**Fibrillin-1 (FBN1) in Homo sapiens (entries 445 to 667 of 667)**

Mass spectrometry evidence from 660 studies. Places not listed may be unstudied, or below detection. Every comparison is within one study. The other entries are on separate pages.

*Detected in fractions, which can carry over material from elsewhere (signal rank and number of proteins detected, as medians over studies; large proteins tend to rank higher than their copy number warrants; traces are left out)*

  HBEC3-KT cells, culture medium | no. 120 of 460 (1 study)
  fibroblasts, nucleus | no. 440 of 6600 (1 study)
  fibroblasts, mitochondria | no. 260 of 2300 (1 study)
  fibroblasts, nucleus (Homo sapiens with Murine respirovirus) | no. 460 of 6600 (1 study)
  skin, amyloid fibril extract | no. 240 of 1900 (1 study)
  parietal cortex, extracellular matrix | no. 160 of 590 (1 study)
  NCI-H358 cells in decellularized lung scaffold, extracellular matrix extract (Homo sapiens with Rattus norvegicus) | no. 350 of 3000 (1 study)
  skeletal muscle, mitochondria-enriched fraction | no. 220 of 1100 (1 study)
  HCC4006 cells, culture medium | no. 200 of 850 (1 study)
  cerebrospinal fluid, extracellular vesicles | no. 240 of 1300 (1 study)
  UM-UC-3 cells, extracellular matrix | no. 180 of 650 (1 study)
  cerebral organoids, extracellular vesicles | no. 280 of 1300 (1 study)
  blood plasma, depleted of abundant proteins | no. 310 of 1600 (3 studies, 150 to 470)
  endometrial tumor, extracellular vesicles | no. 240 of 900 (1 study)
  aorta, whole extract | no. 350 of 2000 (1 study)
  frontal cortex, sarkosyl-insoluble fraction | no. 370 of 2100 (1 study)
  blood plasma, extracellular vesicles | no. 260 of 930 (3 studies, 51 to 510)
  carotid atherosclerotic plaque, extracellular vesicles | no. 260 of 900 (1 study)
  kidney organoids, extracellular matrix | no. 530 of 3500 (1 study)
  blood serum, depleted of abundant proteins | no. 290 of 1100 (1 study)
  iPSC-derived astrocytes, extracellular vesicles | no. 560 of 3600 (1 study)
  aorta, anion exchange late peak | no. 320 of 1200 (1 study)
  amniotic fluid, extracellular vesicles | no. 560 of 3400 (3 studies, 540 to 860)
  NCI-H358 tumoroids, extracellular matrix extract | no. 520 of 2500 (1 study)
  retina, lysis buffer extract | no. 740 of 4400 (1 study)
  engineered vascular tissue, soluble extract | no. 1000 of 8100 (1 study)
  glomerulus, cellular fraction | no. 540 of 2300 (1 study)
  A549 cells, culture medium | no. 640 of 2900 (2 studies, 360 to 910)
  liver, low-speed pellet | no. 790 of 3600 (1 study)
  white matter, extracellular vesicles | no. 800 of 3500 (1 study)
  Expi293F cells, extracellular vesicles | no. 730 of 2900 (1 study)
  iPSC-derived astrocytes, extracellular vesicles (Homo sapiens with JC polyomavirus) | no. 870 of 3600 (1 study)
  hippocampus, lysis buffer extract | no. 1000 of 4300 (1 study)
  retina, RIPA buffer extract | no. 1100 of 4600 (1 study)
  fibroblasts, cytosol (Homo sapiens with Murine respirovirus) | no. 1500 of 5900 (1 study)
  IMR-90 cells, insoluble fraction | no. 1700 of 7300 (1 study)
  fibroblasts, cytosol | no. 1700 of 6100 (1 study)

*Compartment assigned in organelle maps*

  endoplasmic reticulum (UniProt gives secreted and extracellular space) | MRC-5 cells, HFFF2 cells, fibroblasts

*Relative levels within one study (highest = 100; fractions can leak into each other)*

  central nervous system cancer cell lines 100, thyroid cancer cells 89, pleura cancer cell lines 51, soft tissue cancer cell lines 37, down to large intestine cancer cell lines 7
  BT-549 cells 100, HCC1937 cells 21, HCC1187 cells 18, HCC1569 cells 15, down to LCC2 cells 10
  MDA-MB-157 cells 100, CAL-51 cells 44, SUM149PT cells 41, HCC38 cells 36, down to T47D cells 17
  hepatic stellate cells 100, liver sinusoidal endothelial cells 21, Kupffer cells 5
  foreskin fibroblasts 100, embryoid bodies 13, induced pluripotent stem cells 7
  foreskin fibroblasts 100, embryoid bodies 65, embryonic stem cells 28
  foreskin fibroblasts 100, embryoid bodies 24, embryonic stem cells 22
  Kasumi-10 cells 100, COG-LL-317 cells 67, COG-LL-356h cells 39, COG-LL-355h cells 38, down to KOPN-8 cells 9
  foreskin fibroblasts 100
  fibroblastic foci 100, mature scar 91, lung alveoli 30
  iPSC-derived endothelial cells 100, HUVEC 19, induced pluripotent stem cells 12
  white adipose tissue 100, stromal vascular fraction 80, adipocytes 6
  RPE1 cells 100, U2OS cells 6, HEK293T cells 3, HCT116 cells 2
  cancer-associated fibroblasts culture medium 100, lung cancer cell lines culture medium 12, colorectal cancer cell lines culture medium 12, pancreatic cancer cell lines culture medium 9
  GIN8 cells 100, astrocytes 86, GIN28 cells 50, GIN31 cells 34
  GIN8 cells membranes 100, astrocytes membranes 54, GIN28 cells membranes 41, GIN31 cells membranes 33
  pancreatic stellate cells 100
  gastric tumor stroma 100, gastric tumor tissue immune cells 25, gastric tumor tissue 1
  fractions of neural stem cells: nucleus 100, cytosol 31, whole 19
  fractions of aorta: anion exchange early peak 100, anion exchange late peak 24, whole extract 11
  fractions of aorta: anion exchange late peak 100, whole extract 85, heparin cation exchange peak 19

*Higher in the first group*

  LPS (24 h) vs untreated [differentiated polarized monolayers of human ARPE-19 cells]: 1.7-fold (n=3)
  osteogenic induction for 14 days vs growth medium (day 0), mock control cells [human ASC/TERT1 adipose-derived mesenchymal stem cells carrying an empty vector]: 25-fold (n=3)
  osteogenic induction for 14 days vs growth medium (day 0), control shRNA cells [human ASC/TERT1 adipose-derived mesenchymal stem cells carrying a control shRNA vector]: 3.6-fold (n=3)
  adipogenic differentiation (14 days) vs undifferentiated [human bone marrow-derived mesenchymal stromal cells expanded in culture]: 2.3-fold (n=5)
  active MSC-EV preparations vs platelet lysate EV control [extracellular vesicles from conditioned medium of human bone marrow mesenchymal stromal cells vs extracellular vesicles prepared from unconditioned platelet lysate-supplemented culture medium]: 6.2-fold (n=3)
  BT-549 triple-negative breast cancer cells vs non-tumorigenic MCF-10A cells [human BT-549 breast cancer cells vs human MCF-10A breast epithelial cells]: 4.2-fold (n=9)
  day 25 vs day 0 of differentiation [human cerebral organoids derived from stem cells]: 4-fold (n=4)
  day 43 vs day 0 of differentiation [human cerebral organoids derived from stem cells]: 2.2-fold (n=4)
  day 70 vs day 0 of differentiation [human cerebral organoids derived from stem cells]: 2-fold (n=4)
  colorectal cancer vs adenoma [colorectal carcinoma tissue vs colorectal adenoma tissue]: 2.1-fold (n=30)
  1% O2 vs 20% O2 for 7 days [primary human coronary artery endothelial cells cultured for 7 days]: quantified only in 1% O2 (n=5)
  L37AY40A mutant anastellin (30 µM, 24 h) vs untreated [conditioned basal media from primary human coronary artery smooth muscle cells]: 3.7-fold (n=3)
  embryoid bodies vs iPSCs [embryoid bodies differentiated from human hi12 iPSCs vs human hi12 induced pluripotent stem cells]: 1.7-fold (n=3)
  embryoid body differentiation vs undifferentiated stem cells [embryoid bodies differentiated from human H9 embryonic stem cells vs human H9 embryonic stem cells]: 2.3-fold (n=3)
  10 uM niclosamide vs DMSO [human foreskin fibroblasts (HFF)]: 3.7-fold (n=3, technical repeats)
  RSL3 vs vehicle (DMSO) [human HT-1080 fibrosarcoma cells]: 1.5-fold (n=3)
  ionizing radiation-induced senescence vs proliferating cells [human hTERT RPE-1 retinal pigment epithelial cells]: 7.3-fold (n=4)
  replicative senescent vs proliferative [NP-40-insoluble fraction of human IMR90 lung fibroblasts]: 2.1-fold (n=4)
  replicative senescent vs proliferative, both ATP-supplemented [NP-40-insoluble fraction of human IMR90 lung fibroblasts]: 2.8-fold (n=4)
  day 60 vs day 5 of maturation, cTnC D65A mutant [human iPSC-derived cardiomyocytes]: 7.8-fold (n=3)
  iPSC-derived endothelial cells (day 21) vs undifferentiated iPSCs [human iPSC-derived endothelial cells vs human induced pluripotent stem cells]: 8.5-fold (n=3)
  day 17 of differentiation vs day 0 [human induced pluripotent stem cells differentiated into keratinocytes in culture]: 2-fold (n=5)
  day 7 of differentiation vs day 0 iPSCs [human Ff-I01 iPSCs differentiated into hepatocyte-like cells in 2D culture]: 2-fold (n=3)
  day 9 of differentiation vs day 0 iPSCs [human Ff-I01 iPSCs differentiated into hepatocyte-like cells in 2D culture]: 2.2-fold (n=3)
  day 11 of differentiation vs day 0 iPSCs [human Ff-I01 iPSCs differentiated into hepatocyte-like cells in 2D culture]: 2.4-fold (n=3)
  day 13 of differentiation vs day 0 iPSCs [human Ff-I01 iPSCs differentiated into hepatocyte-like cells in 2D culture]: 6.5-fold (n=3)
  diabetic kidney disease vs non-diseased kidney [formalin-fixed paraffin-embedded kidney explant tissue from humans]: 2.3-fold (n=5)
  day 34 vs day 22 of differentiation [kidney organoids differentiated from human induced pluripotent stem cells]: 8.6-fold (n=3)
  TGF-β1 (48 h) vs untreated [culture medium of human kidney PDGFRβ+ mesenchymal cells]: 2.1-fold (n=3)
  TGF-β1 (72 h) vs untreated [culture medium of human kidney PDGFRβ+ mesenchymal cells]: 2.7-fold (n=3)
  TGF-β1 (96 h) vs untreated [culture medium of human kidney PDGFRβ+ mesenchymal cells]: 2.4-fold (n=3)
  lymphocyte-rich hepatocellular carcinoma vs adjacent normal tissue [formalin-fixed paraffin-embedded liver tissue from patients with hepatocellular carcinoma]: 1.7-fold (n=13)
  severe alcohol-related hepatitis vs healthy liver [RIPA-soluble protein fraction of human liver tissue]: 6.6-fold (n=11)
  alcohol-related cirrhosis vs healthy liver [RIPA-soluble protein fraction of human liver tissue]: 5.3-fold (n=11)
  severe alcohol-related hepatitis vs healthy liver [RIPA-insoluble protein fraction of human liver tissue]: 5.2-fold (n=11)
  TGFb vs serum-free medium alone [human LX2 hepatic stellate cells]: 1.6-fold (n=3)
  TGF-β1 vs untreated [conditioned medium of human LX-2 hepatic stellate cell line]: 1.8-fold (n=4)
  palbociclib (7 days) vs DMSO, in serum-containing medium [human MDA-MB-231 breast cancer cells]: 1.8-fold (n=2)
  palbociclib (7 days) vs DMSO, serum-free medium for the last 24 h [human MDA-MB-231 breast cancer cells]: 1.8-fold (n=3)
  TGFb1 (20 ng/ml, 5 h) vs untreated, both with control siRNA [conditioned medium of immortalized Duchenne muscular dystrophy human myotubes]: 5.6-fold (n=3)
  TGFb1 (20 ng/ml, 5 h) vs untreated, both with SETDB1 knockdown [conditioned medium of immortalized Duchenne muscular dystrophy human myotubes]: 3.2-fold (n=3)
  day 21 neural stem cells vs day 0 iPSCs [3D neural stem cell spheroids derived from human SBAD2 iPSCs by neural induction vs human SBAD2 induced pluripotent stem cells]: quantified only in D21 control (n=5)
  pancreatic ductal adenocarcinoma vs normal [formalin-fixed paraffin-embedded pancreas tissue from people]: 3.5-fold (n=9)
  IL-1β priming vs unprimed [conditioned medium of placenta-derived mesenchymal stromal cells from human donors]: 1.8-fold (n=3)
  palbociclib alone (enlarged) vs palbociclib plus Torin1 for 6 days [human RPE1 cells arrested in G1 with palbociclib]: 1.6-fold (n=3)
  ADAMTS9 knockout vs wild type [human RPE-1 cell lysates]: 3.4-fold (n=4)
  10 µM TBBPA vs DMSO (8 days) [in vitro differentiated human SGBS adipocytes]: 1.5-fold (n=4)
  10 µM TCBPA vs DMSO (8 days) [in vitro differentiated human SGBS adipocytes]: 1.5-fold (n=4)
  FT671 vs DMSO, undifferentiated [human SH-SY5Y neuroblastoma cells]: 2.6-fold (n=3)
  sham-irradiated cultures at 7 days vs 1 day [3D aggregates of human embryonic stem cell-derived cardiomyocytes (H9 line), 60 days old]: 6.1-fold (n=5)
  8 days vs 0 min of differentiation [human pluripotent stem cells differentiating into cerebral organoids]: 6.3-fold (n=4)
  tRNALeu(TAA) transfection vs no tRNA, both with 100 nM camptothecin [human TOV-112D ovarian cancer cells treated with transfection reagent]: 1.8-fold (n=3)
  recipients 4 weeks after transplantation vs donors before transplantation [urine of people in living kidney transplantation]: 1.5-fold (n=23)
  recipients 1 year after transplantation vs donors before transplantation [urine of people in living kidney transplantation]: 2-fold (n=4)
  GRASP55 knockout vs wild type [secreted proteins in culture medium of human WI-26 fibroblasts]: 1.7-fold (n=4)
  aging vs control [human WI-38 fibroblast cells]: 3.3-fold

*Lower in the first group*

  riboflavin-deficient vs 1 µM riboflavin medium, 96 h [human A375 melanoma cells]: 1.6-fold (n=5)
  riboflavin-deficient vs 1 µM riboflavin medium, 144 h [human A375 melanoma cells]: 1.8-fold (n=5)
  gefitinib (48 h) vs untreated, both with control siRNA [human A431 epidermoid carcinoma cells]: 2-fold (n=3)
  HSL siRNA knockdown vs control GFP siRNA [conditioned medium of human adipocytes differentiated in culture from adipose-derived stem cells]: 1.5-fold (n=8)
  adrenocortical tumour vs normal adrenal tissue [adrenal gland tissue from children]: 4.1-fold (n=32)
  about 26 weeks vs about 20 weeks of gestation [albumin-depleted amniotic fluid from pregnant women]: 1.5-fold (n=7)
  about 31-33 weeks vs about 20 weeks of gestation [albumin-depleted amniotic fluid from pregnant women]: 1.9-fold (n=7)
  SARS-CoV-2 infection vs mock [primary human brain astrocytes cultured from healthy cortical tissue]: 1.7-fold (n=3)
  HIV-1 and SARS-CoV-2 co-infection vs mock [primary human brain astrocytes cultured from healthy cortical tissue]: 1.7-fold (n=3)
  50 µM morphine (24 h) vs untreated [extracellular vesicles released by primary human brain microvascular endothelial cells grown in culture]: 1.6-fold (n=3)
  complicated lesion vs atheromatous plaque [human carotid artery tissue]: quantified only in atheroma (n=5)
  0.1% blood spike-in vs no blood [cerebrospinal fluid from human donors]: 2.6-fold (n=4)
  colon tumour vs non-tumour mucosa [extracellular vesicles isolated from the interstitium of human colon tissue]: 3.7-fold (n=10)
  FBL knockdown vs scrambled control, 96 h [cultured human cells]: 1.4-fold (n=3)
  DTT vs untreated [human dermal fibroblasts]: 2.9-fold (n=3)
  P2 + P5 peptides vs untreated [secreted proteins in serum-free culture supernatant of primary human dermal fibroblasts]: 25-fold (n=3)
  rosiglitazone vs solvent control [adipocytes differentiated in culture from stromal vascular fraction cells of human subcutaneous adipose tissue]: 1.7-fold (n=7)
  5 µM FRB44 vs untreated [patient-derived GNS166 glioma stem cells cultured as adherent neural stem cell cultures]: 2.2-fold (n=4)
  5 µM FRB56 vs untreated [patient-derived GNS166 glioma stem cells cultured as adherent neural stem cell cultures]: 2.7-fold (n=4)
  TSPAN3 overexpression vs CD63 overexpression [extracellular vesicles from human HEK-293T cells]: 11-fold (n=3)
  HCMV infection (48 h) vs mock, in wild-type cells [human HFF-1 foreskin fibroblasts]: 1.9-fold (n=4)
  HCMV infection (72 h) vs mock, in wild-type cells [human HFF-1 foreskin fibroblasts]: 2.3-fold (n=4)
  HCMV infection (48 h) vs mock, in ZAP knockout cells [human HFF-1 foreskin fibroblasts]: 1.7-fold (n=4)
  HCMV infection (72 h) vs mock, in ZAP knockout cells [human HFF-1 foreskin fibroblasts]: 2.1-fold (n=4)
  MVA infection (4 h) vs mock-infected [human HFFF-TERT telomerase-immortalised foreskin fibroblasts]: 2.2-fold (n=2)
  MVA infection (8 h) vs mock-infected [human HFFF-TERT telomerase-immortalised foreskin fibroblasts]: 2.7-fold (n=2)
  MVA infection (12 h) vs mock-infected [human HFFF-TERT telomerase-immortalised foreskin fibroblasts]: 3.2-fold (n=2)
  MVA infection (18 h) vs mock-infected [human HFFF-TERT telomerase-immortalised foreskin fibroblasts]: 3-fold (n=2)
  MVA infection with cytosine arabinoside (18 h) vs mock-infected [human HFFF-TERT telomerase-immortalised foreskin fibroblasts]: 2.8-fold (n=2)
  PRDX6 siRNA vs non-targeting siRNA, in senescent cells [ionizing radiation-induced senescent human hTERT RPE-1 cells]: 1.8-fold (n=8)
  day 7 of neuronal induction vs undifferentiated iPSCs [human iPSC-derived cells carrying doxycycline-inducible NGN2, cultured feeder-free]: quantified only in iPSC (n=3)
  day 14 of neuronal induction vs undifferentiated iPSCs [human iPSC-derived cells carrying doxycycline-inducible NGN2, cultured feeder-free]: quantified only in iPSC (n=3)
  iPSC 201B7 vs parental dermal fibroblasts [human induced pluripotent stem cells 201B7 vs human dermal fibroblasts HDF1388 in culture]: 340-fold (n=3)
  erdafitinib-resistant vs parental [human JMSU1 bladder cancer cells]: 2.1-fold (n=3)
  differentiation day 1 (24 h) vs proliferating myoblasts (day -1) [immortalized human KM155C25 skeletal muscle satellite cells]: 1.5-fold (n=3)
  differentiation day 2 (48 h) vs proliferating myoblasts (day -1) [immortalized human KM155C25 skeletal muscle satellite cells]: 1.6-fold (n=3)
  differentiation day 3 (72 h) vs proliferating myoblasts (day -1) [immortalized human KM155C25 skeletal muscle satellite cells]: 1.6-fold (n=3)
  differentiation day 4 (96 h) vs proliferating myoblasts (day -1) [immortalized human KM155C25 skeletal muscle satellite cells]: 1.6-fold (n=3)
  hepatocellular carcinoma vs intrahepatic cholangiocarcinoma on normal liver [fresh-frozen tumour tissue from patients with liver or bile duct cancers]: 3.1-fold (n=6)
  lung adenocarcinoma vs matched adjacent normal lung [surgically resected lung tissue from lung adenocarcinoma patients]: 2.2-fold (n=22)
  fibrotic uninvolved airways vs non-fibrotic control airways [airway cells laser-microdissected from human lung tissue sections]: 2.2-fold (n=6)
  fibrotic honeycomb airways vs non-fibrotic control airways [airway cells laser-microdissected from human lung tissue sections]: 5.9-fold (n=6)
  A-83-01 vs no inhibitor, both with TGFb [human LX2 hepatic stellate cells]: 1.7-fold (n=3)
  classical Hodgkin lymphoma cells vs small lymphocytic lymphoma cells [laser-microdissected cells from FFPE lymph node tissue of a patient with composite lymphoma]: 2.1-fold (n=4, technical repeats)
  MDA-MB-231 triple-negative breast cancer cells vs non-tumorigenic MCF-10A cells [human MDA-MB-231 breast cancer cells vs human MCF-10A breast epithelial cells]: 2.2-fold (n=9)
  formalin-fixed paraffin-embedded vs fresh frozen preservation [WHO grade I meningioma tumour tissue from patients]: 3.5-fold (n=8)
  baicalein vs control, both stimulated with TGF-β1 [human MRC-5 lung fibroblast cells]: 2-fold (n=3)
  differentiation medium vs proliferation medium [immortalized human skeletal muscle cells (7304.1 line) in differentiation medium vs immortalized human skeletal muscle cells (7304.1 line) in proliferation medium]: 1.6-fold (n=3)
  SHP099 vs DMSO [conditioned medium of human pancreatic stellate cells]: 1.8-fold (n=3)
  prostate cancer (all five grades pooled) vs benign prostatic hyperplasia [prostate tissue from men after radical prostatectomy]: 2-fold (n=5)
  12 h after enzymatic dissociation vs undissociated monolayer [human induced pluripotent stem cell-derived retinal pigment epithelium monolayers]: 3.5-fold (n=3)
  48 h after enzymatic dissociation vs undissociated monolayer [human induced pluripotent stem cell-derived retinal pigment epithelium monolayers]: 3.1-fold (n=3)
  10 µM TBBPS vs DMSO (4 days) [in vitro differentiated human SGBS adipocytes]: 1.5-fold (n=4)
  rosiglitazone vs DMSO (8 days) [in vitro differentiated human SGBS adipocytes]: 1.5-fold (n=3)
  10 µM TCBPS vs DMSO (8 days) [in vitro differentiated human SGBS adipocytes]: 1.5-fold (n=4)
  differentiation for 10 days vs undifferentiated, wild type [human SH-SY5Y neuroblastoma cells]: 3-fold (n=3)
  7 days after wounding vs 1 day after wounding [full-thickness skin biopsies from leg wounds of healthy older adults]: 1.8-fold (n=14)
  leiomyosarcoma vs undifferentiated pleomorphic sarcoma [formalin-fixed paraffin-embedded soft tissue sarcoma tumours from patients]: 2.8-fold (n=10)
  periprosthetic joint infection vs non-infectious arthroplasty failure [sonicate fluid from arthroplasty components removed at revision surgery from people]: 2.6-fold (n=24)
  day 60 vs day 40 [intact dorsal forebrain-enriched telencephalic organoids grown from human H9 embryonic stem cells]: 1.3-fold (n=3)
  CKD stage 5 vs healthy controls [urine of adult people]: 2.3-fold (n=6)
  reconditioning with whole blood vs decellularized [tissue-engineered human veins]: 1.6-fold (n=15)

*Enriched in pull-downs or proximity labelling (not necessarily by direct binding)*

  GFP-TRIB3 pull-down vs GFP alone [anti-GFP pull-downs from human HEK293T cells transiently expressing GFP-fusion proteins]: quantified only in TRIB3 WT (n=3)
  GFP-TRIB3 C-terminal deletion pull-down vs GFP alone [anti-GFP pull-downs from human HEK293T cells transiently expressing GFP-fusion proteins]: quantified only in TRIB3 dC (n=3)

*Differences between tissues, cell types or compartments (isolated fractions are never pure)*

  embryonal carcinoma cells vs foreskin fibroblasts [Homo sapiens]: quantified only in Fibroblasts (n=3)
  interfascicular matrix vs fascicles, old Achilles tendon [Homo sapiens Achilles tendon]: 3.5-fold higher (n=4)
  primary adipocytes vs stromal vascular fraction [Homo sapiens]: 12-fold lower (n=7)
  interfascicular matrix vs fascicles, middle-aged anterior tibialis tendon [Homo sapiens anterior tibialis tendon]: 4.4-fold higher (n=4)
  anion exchange late peak vs protein extract [guanidine-HCl extracts of thoracic aortic aneurysm tissue from patients]: 2-fold higher (n=3)
  anion exchange early peak vs protein extract [guanidine-HCl extracts of thoracic aortic aneurysm tissue from patients]: 7.4-fold higher (n=3)
  anion exchange late peak vs early peak [guanidine-HCl extracts of thoracic aortic aneurysm tissue from patients]: 3.6-fold lower (n=3)
  heparin cation exchange peak vs protein extract [guanidine-HCl extracts of thoracic aortic aneurysm tissue from patients]: 4.3-fold lower (n=4)
  extracellular vesicles vs neat plasma [Homo sapiens blood plasma]: 12-fold higher (n=2, technical repeats)
  CAF secretome vs colorectal cancer cell secretome [Homo sapiens culture medium]: 8.1-fold higher (n=9)
  cancer-associated fibroblasts vs cancer cell lines [Homo sapiens]: 42-fold higher (n=3)
  P1 subpopulation vs unfractionated bulk sEVs [Homo sapiens cardiac progenitor cells extracellular vesicles]: 5.9-fold lower (n=4)
  P2 subpopulation vs unfractionated bulk sEVs [Homo sapiens cardiac progenitor cells extracellular vesicles]: 4.1-fold lower (n=4)
  P3 vs P2 subpopulation [small extracellular vesicles from human cardiac progenitor cell cultures, SEC-separated]: 3.6-fold higher (n=4)
  artery vs adjacent parenchyma, non-demented control [Homo sapiens]: quantified only in Control artery (n=4)
  embryonic stem cells vs foreskin fibroblasts [Homo sapiens]: quantified only in Fibroblasts (n=3)
  epithelium overlying fibroblastic foci vs IPF alveoli [laser-capture microdissected formalin-fixed lung tissue from humans]: 4.3-fold lower (n=11)
  FOXJ1-positive vs FOXJ1-negative epithelium [laser-microdissected epithelial cells from human fallopian tube lesions and high-grade serous carcinoma]: 2.1-fold lower (n=25)
  fibroblastic focus vs adjacent alveoli [Homo sapiens]: 2.7-fold higher (n=6)
  fibroblastic foci vs IPF alveoli [laser-capture microdissected formalin-fixed lung tissue from humans]: 2.9-fold higher (n=12)
  fibroblasts vs iPSCs [Homo sapiens]: 14-fold higher (n=3)
  foreskin fibroblasts vs H9 embryonic stem cells [Homo sapiens]: 3.6-fold higher (n=3)
  foreskin fibroblasts vs HS980 embryonic stem cells [Homo sapiens]: 4.5-fold higher (n=3)
  nuclear vs cytoplasmic fraction, mock-infected [Homo sapiens foreskin fibroblasts]: 1.9-fold higher (n=3)
  tumor cell regions vs cancer-associated fibroblast regions [Homo sapiens]: 73-fold lower (n=3)
  extracellular vesicle fraction vs soluble factor fraction [serum-free conditioned medium of human MRC5 lung fibroblasts]: 4.5-fold lower (n=5)
  nucleus vs whole cell input [human neural stem cells]: 4.5-fold higher (n=4)
  nucleus vs cytosol [human neural stem cells]: 3.2-fold higher (n=4)
  islets vs exocrine tissue, non-pregnant [Homo sapiens]: 2.2-fold lower (n=6)
  stroma vs tumor epithelium [Homo sapiens]: 20-fold higher (n=15)
  large EVs vs small EVs, both from non-demented controls [Homo sapiens prefrontal cortex]: quantified only in control small EVs (n=3, technical repeats)
  type II vs type I fibers, before training [Homo sapiens skeletal muscle]: 1.8-fold higher (n=12)
  skull vs pelvis [Homo sapiens]: 1.5-fold higher (n=15)
  tumor cell compartment vs stroma compartment, primary tumor [Homo sapiens]: 98-fold lower (n=12)
  subacromial bursa vs supraspinatus tendon [Homo sapiens]: 2.5-fold higher (n=7)
  fibroblast-like synoviocytes vs mesenchymal stromal cells [Homo sapiens]: 2.8-fold lower (n=5)
  visceral vs subcutaneous adipose tissue [Homo sapiens]: 1.7-fold higher (n=32)

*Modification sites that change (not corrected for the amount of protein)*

  K904 ubiquitylation (GlyGly on lysine) (P35555): atrial fibrillation vs sinus rhythm [left atrial appendage tissue of patients undergoing cardiac valve surgery]: 2.2-fold higher (n=3)
  S115 phosphorylation (P35555): 10% serum (10 min) vs untreated [human cardiac myocytes (HCM) in culture]: 5.4-fold lower (n=4)
  S2557 phosphorylation (P35555): 2 µM rosiglitazone vs solvent control [differentiated human SGBS adipocytes at day 12]: quantified only in solvent (n=4)
  S2557 phosphorylation (P35555): differentiated adipocytes (solvent) vs preadipocytes [differentiated human SGBS adipocytes at day 12 vs human SGBS preadipocytes]: quantified only in solvent (n=4)
  S2702 phosphorylation (P35555): 10% serum (10 min) vs untreated [human cardiac myocytes (HCM) in culture]: 5.5-fold lower (n=4)
  S2702 phosphorylation (P35555): 2 µM rosiglitazone vs solvent control [differentiated human SGBS adipocytes at day 12]: 38-fold lower (n=4)
  S2702 phosphorylation (P35555): differentiated adipocytes (solvent) vs preadipocytes [differentiated human SGBS adipocytes at day 12 vs human SGBS preadipocytes]: 26-fold higher (n=4)